## SPANXD – Sperm protein associated with the nucleus on the X chromosome D in Homo sapiens

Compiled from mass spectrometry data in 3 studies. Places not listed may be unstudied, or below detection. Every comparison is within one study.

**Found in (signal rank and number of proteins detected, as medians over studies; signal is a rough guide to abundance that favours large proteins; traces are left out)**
- SW480 cells	#4400 of 7900 (1 study)
- SW620 cells	#5400 of 7900 (1 study)

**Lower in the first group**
- FBL knockdown vs scrambled control, 96 h, in cultured human cells: 1.4× (n=3)
- SW620 vs SW480 cells, in human SW620 colorectal adenocarcinoma cells vs human SW480 colorectal adenocarcinoma cells: 2.1× (n=3)

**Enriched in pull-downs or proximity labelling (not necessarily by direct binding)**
- GFP-VPS4a pull-down vs GFP control pull-down, in anti-GFP pull-downs from human U2OS cells: quantified only in VPS4a bait (n=3)